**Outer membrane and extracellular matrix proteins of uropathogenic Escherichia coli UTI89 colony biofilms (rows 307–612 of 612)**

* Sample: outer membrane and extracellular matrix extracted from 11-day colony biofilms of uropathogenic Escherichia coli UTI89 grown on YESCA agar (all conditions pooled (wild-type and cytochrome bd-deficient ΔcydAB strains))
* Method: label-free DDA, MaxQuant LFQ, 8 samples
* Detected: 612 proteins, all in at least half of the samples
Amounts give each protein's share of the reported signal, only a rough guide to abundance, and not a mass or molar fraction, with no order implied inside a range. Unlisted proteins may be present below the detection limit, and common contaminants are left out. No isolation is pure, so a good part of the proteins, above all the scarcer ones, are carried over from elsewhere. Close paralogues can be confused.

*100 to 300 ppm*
* Acetate kinase (ackA)
* 3-dehydroquinate synthase (aroB)
* Arginine N-succinyltransferase (astA)
* N-succinylarginine dihydrolase (astB)
* Succinylornithine transaminase (astC)
* Outer membrane lipoprotein Blc (blc)
* Corrinoid adenosyltransferase (btuR)
* Carbamoyl-phosphate synthase small chain (carA)
* ATP-dependent Clp protease ATP-binding subunit ClpX (clpX)
* Cold shock-like protein CspE (cspE)
* Cell division protein DamX (damX)
* Dual-action ribosomal maturation protein DarP (darP)
* D-alanine--D-alanine ligase (ddlA)
* Uncharacterized protein (elaB)
* GTPase Der (engA)
* Probable GTP-binding protein EngB (engB)
* 3-hydroxydecanoyl-[acyl-carrier-protein] dehydratase (fabA)
* 3-oxoacyl-[acyl-carrier-protein] synthase 2 (fabF)
* 3-hydroxyacyl-[acyl-carrier-protein] dehydratase FabZ (fabZ)
* 3-ketoacyl-CoA thiolase (fadA)
* Acyl-CoA dehydrogenase (fadE)
* Formate dehydrogenase iron-sulfur subunit (fdoH)
* Signal recognition particle protein (ffh)
* Flagellar hook-associated protein 3 (flgL)
* Ferric uptake regulation protein (fur)
* Putative pesticin receptor (fyuA)
* 1,4-alpha-glucan branching enzyme GlgB (glgB)
* Bifunctional protein GlmU (glmU)
* Transcription elongation factor GreA (greA)
* GMP synthase [glutamine-hydrolyzing] (guaA)
* GMP reductase (guaC)
* Acid stress chaperone HdeB (hdeB)
* Modulator of FtsH protease HflC (hflC)
* RNA-binding protein Hfq (hfq)
* Histidine-binding periplasmic protein of high-affinity histidine transport system (hisJ)
* Histidine--tRNA ligase (hisS)
* 4-hydroxy-3-methylbut-2-en-1-yl diphosphate synthase (flavodoxin) (ispG)
* Catalase-peroxidase (katG)
* 2-dehydro-3-deoxyphosphooctonate aldolase (kdsA)
* Maltoporin (lamB)
* Elongation factor 4 (lepA)
* Leucine--tRNA ligase (leuS)
* Penicillin-binding protein activator LpoB (lpoB)
* LPS-assembly protein LptD (lptD)
* S-ribosylhomocysteine lyase (luxS)
* Lysine--tRNA ligase (lysS)
* Glucans biosynthesis protein G (mdoG)
* tRNA-2-methylthio-N(6)-dimethylallyladenosine synthase (miaB)
* Peptide methionine sulfoxide reductase MsrA (msrA)
* Mannitol-specific PTS system enzyme IIABC components (mtlA)
* N-acetylglucosamine PTS permease (nagE)
* Periplasmic nitrate reductase (napA)
* Nucleoside diphosphate kinase (ndk)
* Lipoprotein NlpD (nlpD)
* Ribonucleoside-diphosphate reductase (nrdA)
* GTPase Obg (obg)
* Probable cytosol aminopeptidase (pepA)
* Phenylalanine--tRNA ligase alpha subunit (pheS)
* Phenylalanine--tRNA ligase beta subunit (pheT)
* DNA polymerase I (polA)
* Putrescine-binding periplasmic protein (potD)
* Peptidyl-prolyl cis-trans isomerase (ppiB)
* HTH-type transcriptional repressor PurR (purR)
* ATP-dependent RNA helicase RhlB (rhlB)
* Right origin-binding protein (rob)
* 50S ribosomal protein L25 (rplY)
* Ribosomal RNA small subunit methyltransferase C (rsmC)
* Single-stranded DNA-binding protein (ssb)
* Transaldolase (talB)
* Periplasmic trehalase (treA)
* Tryptophan synthase beta chain (trpB)
* Oxidoreductase UcpA (ucpA)
* USG-1 protein (usg)
* Universal stress protein UspG (uspG)
* Fructose-bisphosphate aldolase class 1 (UTI89_C2371)
* Putative YhbH sigma 54 modulator (UTI89_C2931)
* UvrABC system protein A (uvrA)
* Hypothetical zinc-type alcohol dehydrogenase-like protein yahK (yahK)
* Hypothetical ABC transporter ATP-binding protein ybiT (ybiT)
* Pseudouridine synthase (yceC)
* HIT-like protein YcfF (ycfF)
* Putative ABC transporter periplasmic binding protein ydcS (ydcS)
* Glutaredoxin (ydhD)
* Conserved protein YdjA (ydjA)
* Beta-barrel assembly-enhancing protease (yfgC)
* Putative periplasmic amino-acid ABC transporter binding protein (yhdW)
* Uncharacterized protein (yhhA)
* Hypothetical lipoprotein YhiU (yhiU)
* Protein YhjJ (yhjJ)
* Der GTPase-activating protein YihI (yihI)
* DUF853 domain-containing protein (yjgR)

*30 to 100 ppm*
* Biotin carboxyl carrier protein of acetyl-CoA carboxylase (accB)
* Cation/acetate symporter ActP (actP)
* Alkyl hydroperoxide reductase, F52a subunit detoxification of hydroperoxides (ahpF)
* Aldehyde dehydrogenase A (aldA)
* Shikimate kinase 1 (aroK)
* ATP synthase epsilon chain (atpC)
* ATP synthase subunit b (atpF)
* ATP synthase subunit delta (atpH)
* Thiol peroxidase (bcp)
* Vitamin B12 transporter BtuB (btuB)
* Curved DNA-binding protein (cbpA)
* Regulator of length of O-antigen component of lipopolysaccharide chains (cld)
* ATP-dependent Clp protease proteolytic subunit (clpP)
* Uncharacterized protein (cpxP)
* Sigma factor-binding protein Crl (crl)
* Carbon starvation protein A (cstA)
* Cytochrome d terminal oxidase, polypeptide subunit I (cydA)
* Cysteine synthase (cysK)
* Cysteine--tRNA ligase (cysS)
* D-alanyl-D-alanine carboxypeptidase, fraction A penicillin-binding protein 5 (dacA)
* 2,3,4,5-tetrahydropyridine-2,6-dicarboxylate N-succinyltransferase (dapD)
* dCTP deaminase (dcd)
* ATP-dependent RNA helicase DeaD (deaD)
* Purine nucleoside phosphorylase DeoD-type (deoD)
* RNA polymerase-binding transcription factor DksA (dksA)
* Quinone-dependent D-lactate dehydrogenase (dld)
* Uncharacterized protein (erfK)
* Iron-sulfur cluster insertion protein ErpA (erpA)
* Beta-ketoacyl-[acyl-carrier-protein] synthase III (fabH)
* Protein FdhE (fdhE)
* Ferrienterobactin receptor (fepA)
* Flagellar basal-body rod protein FlgG (flgG)
* Succinate dehydrogenase iron-sulfur subunit (frdB)
* S-(hydroxymethyl)glutathione dehydrogenase (frmA)
* Signal recognition particle receptor FtsY (ftsY)
* Alpha-1,4 glucan phosphorylase (glgP)
* Phosphoglucosamine mutase (glmM)
* Glutamine--tRNA ligase (glnS)
* Citrate synthase (gltA)
* Glutamate--tRNA ligase (gltX)
* Glycine--tRNA ligase alpha subunit (glyQ)
* 6-phosphogluconate dehydrogenase, decarboxylating (gnd)
* Glycerol-3-phosphate dehydrogenase [NAD(P)+] (gpsA)
* Glutaredoxin 2 (grxB)
* Glutaredoxin (grxC)
* Glutathione-binding protein GsiB (gsiB)
* Protoheme IX synthesis late stage protein (hemY)
* GTPase HflX (hflX)
* ADP-L-glycero-D-manno-heptose-6-epimerase (hldD)
* Hemolysin A (hlyA)
* Chaperone protein HscA (hscA)
* DNA methylase M (hsdM)
* 33 kDa chaperonin (hslO)
* Probable large subunit, hydrogenase-2 (hybC)
* Integration host factor subunit beta (ihfB)
* Dihydroxy-acid dehydratase (ilvD)
* Branched-chain-amino-acid aminotransferase (ilvE)
* Cysteine desulfurase IscS (iscS)
* Catalase (katE)
* 2-amino-3-ketobutyrate coenzyme A ligase (kbl)
* Lac operon repressor (lacI)
* DNA ligase (ligA)
* Outer-membrane lipoprotein carrier protein (lolA)
* UDP-3-O-(3-hydroxymyristoyl)glucosamine N-acyltransferase (lpxD)
* Maltose operon periplasmic protein (malM)
* Glucans biosynthesis protein D (mdoD)
* 1,4-dihydroxy-2-naphthoyl-CoA synthase (menB)
* Methionine--tRNA ligase (metG)
* Methionine synthase (metH)
* S-adenosylmethionine synthase (metK)
* Lipoprotein (metQ)
* Probable septum site-determining protein MinC (minC)
* Penicillin-binding protein 1B (mrcB)
* UDP-N-acetylmuramate--L-alanine ligase (murC)
* UDP-N-acetylmuramoyl-L-alanyl-D-glutamate--2,6-diaminopimelate ligase (murE)
* Nicotinate-nucleotide pyrophosphorylase (Carboxylating) (nadC)
* NarL transcriptional dual regulator (narL)
* Nickel-binding periplasmic protein (nikA)
* NADH-quinone oxidoreductase subunit B (nuoB)
* Osmotically inducible protein OsmC (osmC)
* Gamma-aminobutyraldehyde dehydrogenase (patD)
* Phosphoenolpyruvate carboxykinase (ATP) (pckA)
* Poly(A) polymerase I (pcnB)
* 6-phosphogluconolactonase (pgl)
* PmbA protease involved in Microcin B17 maturation and sensitivity to the DNA gyrase inhibitor LetD (pmbA)
* NAD(P) transhydrogenase subunit alpha (pntA)
* Pyruvate dehydrogenase (poxB)
* Polyphosphate kinase (ppk)
* Peptide chain release factor 1 (prfA)
* Peptide chain release factor 3 (prfC)
* Glutamate 5-kinase (proB)
* Putative outer membrane receptor, probably TonB dependent (prrA)
* Phosphoribosylamine--glycine ligase (purD)
* Amidophosphoribosyltransferase (purF)
* Outer membrane lipoprotein RcsF (rcsF)
* Recombination-associated protein RdgC (rdgC)
* dTDP-glucose 4,6-dehydratase (rfbB)
* dTDP-4-dehydrorhamnose 3,5-epimerase (rfbC)
* Ribosomal RNA large subunit methyltransferase K/L (rlmL)
* Pseudouridine synthase (rluD)
* Ribosome modulation factor (rmf)
* Ribonuclease G (rng)
* Cytoskeleton protein RodZ (rodZ)
* Ribose-5-phosphate isomerase A (rpiA)
* Protein RpiR (rpiR)
* Large ribosomal subunit protein uL30 (rpmD)
* Large ribosomal subunit protein bL32 (rpmF)
* Large ribosomal subunit protein bL33 (rpmG)
* RNA polymerase sigma factor RpoS (rpoS)
* Ribosomal RNA small subunit methyltransferase H (rsmH)
* Succinate dehydrogenase iron-sulfur subunit (sdhB)
* Protein-export protein SecB (secB)
* Selenocysteine-specific elongation factor (selB)
* Enterotoxin TieB protein (senB)
* Soluble lytic murein transglycosylase (slt)
* Superoxide dismutase (sodC)
* Biosynthetic arginine decarboxylase (speA)
* ATP-dependent RNA helicase SrmB (srmB)
* Sulfurtransferase (sseA)
* Inositol-1-monophosphatase (suhB)
* Transaldolase (talA)
* L-threonine dehydratase catabolic TdcB (tdcB)
* Threonine synthase (thrC)
* Transketolase (tktA)
* Membrane spanning protein TolA (tolA)
* Triosephosphate isomerase (tpiA)
* TraT complement resistance protein (traT)
* Multifunctional fusion protein (trpC)
* Thioredoxin reductase (trxB)
* tRNA-cytidine(32) 2-sulfurtransferase (ttcA)
* Transcriptional regulatory protein TyrR (tyrR)
* Tyrosine--tRNA ligase (tyrS)
* Ubiquinone/menaquinone biosynthesis C-methyltransferase UbiE (ubiE)
* Glyceraldehyde-3-phosphate dehydrogenase (UTI89_C1638)
* DUF3313 domain-containing protein (UTI89_C1651)
* Putative enzyme (UTI89_C3421)
* Inner membrane lipoprotein DcrB (UTI89_C3988)
* Uncharacterized protein (UTI89_C5141)
* AB hydrolase-1 domain-containing protein (UTI89_P141)
* ABC transporter ATP-binding protein (uup)
* DNA helicase (uvrD)
* Hypothetical lipoprotein YajG (yajG)
* Hypothetical oxidoreductase YajO (yajO)
* Nucleotide-binding protein YajQ (yajQ)
* Uncharacterized protein (ybeL)
* Putative ATP-binding protein in pho regulon (ybeZ)
* UPF0194 membrane protein YbhG (ybhG)
* UPF0227 protein YcfP (ycfP)
* Putative sporulation protein (ycgB)
* YrdC-like domain-containing protein (yciO)
* Universal stress protein E (ydaA)
* DUF1338 domain-containing protein (ydcJ)
* Pertactin domain-containing protein (ydhQ)
* Putative glucose-6-phosphate 1-epimerase (yeaD)
* Elongation factor P-like protein (yeiP)
* Alpha-2-macroglobulin (yfhM)
* L-2-hydroxyglutarate dehydrogenase (ygaF)
* Pyrimidine/purine nucleotide 5'-monophosphate nucleosidase (ygdH)
* tRNA-modifying protein YgfZ (ygfZ)
* Uncharacterized protein (yggE)
* Hypothetical GST-like protein YghU (yghU)
* AsmA domain-containing protein (yhjG)
* Cellulose synthase operon protein C (yhjL)
* Putative alpha helix protein (yicC)
* Membrane protein insertase YidC (yidC)
* Putative adhesin (znuA)

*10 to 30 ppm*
* Putative acyl-CoA dehydrogenase (aidB)
* Arginine--tRNA ligase (argS)
* N-succinylglutamate 5-semialdehyde dehydrogenase (astD)
* Curli production assembly/transport component CsgG (csgG)
* Positive transcriptional regulator for cysteine regulon (cysB)
* 3(2),5-bisphosphate nucleotidase CysQ (cysQ)
* Bifunctional beta-keto ester reductase/2,5-diketo-D-gluconate reductase A (dkgA)
* 1-deoxy-D-xylulose-5-phosphate synthase (dxs)
* FdnG, alpha subunit of formate dehydrogenase-N (fdnG)
* Flagellar basal body protein (flgF)
* Protein GrpE (grpE)
* Histidine biosynthesis bifunctional protein HisB (hisB)
* Bifunctional aspartokinase/homoserine dehydrogenase (metL)
* Transcription-repair-coupling factor (mfd)
* tRNA uridine 5-carboxymethylaminomethyl modification enzyme MnmG (mnmG)
* Penicillin-binding protein 1A (mrcA)
* Iron-sulfur cluster carrier protein (mrp)
* Cytochrome c-552 (nrfA)
* Oligopeptide transport ATP-binding protein OppD (oppD)
* Putrescine aminotransferase (patA)
* ATP-dependent 6-phosphofructokinase (pfkA)
* Formate-dependent phosphoribosylglycinamide formyltransferase (purT)
* RNA polymerase-associated protein RapA (rapA)
* Ribokinase (rbsK)
* Transcriptional regulatory protein RcsB (rcsB)
* GTP pyrophosphokinase (relA)
* Exoribonuclease 2 (rnb)
* Large ribosomal subunit protein bL34 (rpmH)
* Sigma-E factor regulatory protein RseB (rseB)
* Protein-export membrane protein SecF (secF)
* Protein translocase subunit SecY (secY)
* Superoxide dismutase (sodB)
* Stationary-phase-induced ribosome-associated protein (sra)
* Thiamine-phosphate synthase (thiE)
* Bifunctional aspartokinase/homoserine dehydrogenase (thrA)
* Transketolase (tktB)
* Thioredoxin 1 (trxA)
* Putative dehydrogenase (UTI89_C1628)
* Tripartite tricarboxylate transporter substrate binding protein (UTI89_C4414)
* Mannonate dehydratase (uxuA)
* Putative protease YbbK (ybbK)
* Hypothetical transcriptional regulator YdcI (ydcI)
* UPF0441 protein YgiB (ygiB)
* Putative ATP-binding component of a transport system (yhbG)
* Glucanase (yhjM)
* Small ribosomal subunit biogenesis GTPase RsgA (yjeQ)
* Lead, cadmium, zinc and mercury transporting ATPase (zntA)

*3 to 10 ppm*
* Keto-acid formate acetyltransferase (tdcE)
* Putative regulatory protein (UTI89_C5095)